TCDM_08186 – Leucine-rich repeat-containing protein 51, Trypanosoma cruzi

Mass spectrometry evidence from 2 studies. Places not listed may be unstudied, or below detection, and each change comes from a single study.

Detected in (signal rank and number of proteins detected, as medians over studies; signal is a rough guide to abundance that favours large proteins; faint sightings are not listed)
- cultured cells — rank 2000 of 3400 (2 studies, 1800 to 2200)
- cultured cells (Trypanosoma cruzi with Rattus norvegicus) — rank 2100 of 3100 (1 study)

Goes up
- Trypanosoma cruzi Sylvio X10 metacyclic trypomastigotes purified from culture vs Trypanosoma cruzi Sylvio X10 epimastigotes from axenic culture; metacyclic trypomastigotes vs epimastigotes: 1.9x (n=4)
- Trypanosoma cruzi Sylvio X10 cell culture-derived trypomastigotes from infected H9-C2 cardiomyocyte cultures vs Trypanosoma cruzi Sylvio X10 epimastigotes from axenic culture; cell-derived trypomastigotes vs epimastigotes: 2x (n=4)